== DNA topoisomerase 1 alpha (TOP1A), Arabidopsis thaliana ==

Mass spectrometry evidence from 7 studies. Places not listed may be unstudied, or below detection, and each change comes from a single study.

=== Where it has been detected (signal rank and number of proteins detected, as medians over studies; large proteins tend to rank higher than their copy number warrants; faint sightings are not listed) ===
- embryo: no. 1200 of 1900 (1 study)
- root: no. 3800 of 6400 (2 studies, 3000 to 4700)
- seed: no. 4600 of 7800 (1 study)
- whole plant: no. 6400 of 10000 (1 study)

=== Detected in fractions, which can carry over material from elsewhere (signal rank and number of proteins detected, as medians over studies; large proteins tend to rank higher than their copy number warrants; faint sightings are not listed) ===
- leaf, cell wall: no. 610 of 2300 (1 study)

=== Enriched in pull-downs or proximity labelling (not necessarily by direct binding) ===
- TurboID-ROP6 pull-down vs TurboID-YFP alone, both IAA-treated — streptavidin pull-downs from 7-day-old Arabidopsis thaliana seedlings expressing TurboID-Venus-ROP6 vs streptavidin pull-downs from 7-day-old Arabidopsis thaliana seedlings expressing TurboID-YFP — 2.9-fold (n=3)